# Small ribosomal subunit protein uS3 (rpsC) in Cupriavidus metallidurans

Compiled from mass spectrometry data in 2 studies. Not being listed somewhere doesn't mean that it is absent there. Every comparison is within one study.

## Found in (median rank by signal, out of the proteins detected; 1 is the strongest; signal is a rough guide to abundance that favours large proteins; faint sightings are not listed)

cultured cells; rank 340 of 1900 (2 studies, 230 to 460)

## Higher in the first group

copper ions (3 days) vs untreated [Cupriavidus metallidurans CH34 cells in mineral water]: 2.1x (n=3)
copper ions (4 days) vs untreated [Cupriavidus metallidurans CH34 cells in mineral water]: 2.5x (n=3)